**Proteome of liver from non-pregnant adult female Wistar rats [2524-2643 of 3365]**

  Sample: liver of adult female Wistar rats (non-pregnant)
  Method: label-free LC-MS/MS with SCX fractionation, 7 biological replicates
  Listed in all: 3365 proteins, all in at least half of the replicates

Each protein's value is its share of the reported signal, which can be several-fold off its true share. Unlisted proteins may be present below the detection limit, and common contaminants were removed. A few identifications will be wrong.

Rank	Symbol	Abundance (ppm)	Detected in
2524	Dsc2	5.8	7/7
2525	Tmem205	5.8	5/7
2526	Nufip2	5.8	7/7
2527	Wdr11	5.8	7/7
2528	Lmnb2	5.8	7/7
2529	Kank2	5.8	7/7
2530	Coq7	5.8	7/7
2531	Cybb	5.8	7/7
2532	Bst2	5.7	5/7
2533	Slc37a4	5.7	5/7
2534	Vps25	5.7	7/7
2535	Fip1l1	5.7	6/7
2536	Atp6v1d	5.7	7/7
2537	Tppp	5.7	6/7
2538	Abcg3l2	5.7	5/7
2539	Unc45a	5.7	7/7
2540	Os9	5.7	6/7
2541	Camk1	5.6	7/7
2542	Rpa1	5.6	7/7
2543	Pdcd4	5.6	7/7
2544	Pin1	5.6	6/7
2545	Dag1	5.6	7/7
2546	Dpep1	5.6	7/7
2547	Tbc1d24	5.6	7/7
2548	Plgrkt	5.6	5/7
2549	Pcdh1	5.6	7/7
2550	Qng1	5.6	7/7
2551	Sfxn5	5.6	7/7
2552	Ank1	5.6	7/7
2553	Eif2b4	5.6	7/7
2554	Msmo1	5.5	7/7
2555	Mat2a	5.5	6/7
2556	Asmtl	5.5	5/7
2557	Inf2	5.5	6/7
2558	Ghitm	5.5	5/7
2559	Slc3a2	5.5	7/7
2560	Bclaf1	5.5	7/7
2561	Tmlhe	5.5	7/7
2562	Ctps2	5.5	7/7
2563	Cdkn2aip	5.5	7/7
2564	Bid	5.4	6/7
2565	Hpcal1	5.4	7/7
2566	Cyrib	5.4	6/7
2567	Sap18	5.4	6/7
2568	Cyp20a1	5.4	7/7
2569	Pi4ka	5.4	7/7
2570	Gaa	5.4	6/7
2571	Sqstm1	5.4	7/7
2572	C1r	5.4	7/7
2573	Btd	5.3	7/7
2574	Rbx1	5.3	6/7
2575	Scarb1	5.3	7/7
2576	Adap2	5.3	7/7
2577	Tmco1	5.3	7/7
2578	Smarcc2	5.3	7/7
2579	Ppp6r1	5.2	5/7
2580	Atp6v0a1	5.2	7/7
2581	Osgep	5.2	7/7
2582	Myg1	5.2	7/7
2583	Prlr	5.2	7/7
2584	Mrpl11	5.2	7/7
2585	Gmfg	5.2	7/7
2586	Pym1	5.2	5/7
2587	Itgav	5.2	7/7
2588	Igf2r	5.2	7/7
2589	Polr2b	5.2	7/7
2590	Msi2	5.1	6/7
2591	Spcs1	5.1	6/7
2592	Ipo7	5.1	7/7
2593	Ttll12	5.1	7/7
2594	Cog2	5.1	7/7
2595	Chmp5	5.1	6/7
2596	Ablim1	5.1	7/7
2597	Ttc1	5.1	7/7
2598	Phkb	5.1	7/7
2599	Arhgef1	5.1	7/7
2600	Stxbp2	5.1	7/7
2601	St3gal6	5.1	7/7
2602	Snw1	5	7/7
2603	Snrnp40	5	6/7
2604	Cog7	5	7/7
2605	Washc3	5	7/7
2606	Stxbp3	5	7/7
2607	Mrpl49	5	6/7
2608	Bccip	5	7/7
2609	Ubp1	5	7/7
2610	Srrm1	5	7/7
2611	Rxra/Rxrg	5	7/7
2612	Rnf114	5	7/7
2613	Gna13	5	6/7
2614	Sh3bgrl3	5	5/7
2615	Wipi2	5	6/7
2616	U2surp	5	6/7
2617	Bnip1	4.9	7/7
2618	Tprkb	4.9	6/7
2619	Cherp	4.9	7/7
2620	Golga4	4.9	7/7
2621	Apoc4	4.9	6/7
2622	Nbas	4.9	6/7
2623	Usp4	4.9	6/7
2624	C1h11orf58	4.9	6/7
2625	Svil	4.9	5/7
2626	Ctnnbl1	4.9	6/7
2627	Abhd2	4.9	6/7
2628	Capg	4.9	7/7
2629	Rab3gap2	4.9	6/7
2630	A0A0G2K7N7	4.9	7/7
2631	Ciao1	4.9	7/7
2632	Klc4	4.9	7/7
2633	Igbp1	4.9	7/7
2634	Ighm	4.9	6/7
2635	Vps26c	4.8	6/7
2636	Flad1	4.8	6/7
2637	Rhot2	4.8	6/7
2638	Ubtf	4.8	6/7
2639	Trabd	4.8	6/7
2640	Dipk2a	4.8	7/7
2641	Erc1	4.8	7/7
2642	Sart3	4.8	6/7
2643	Vps35l	4.7	6/7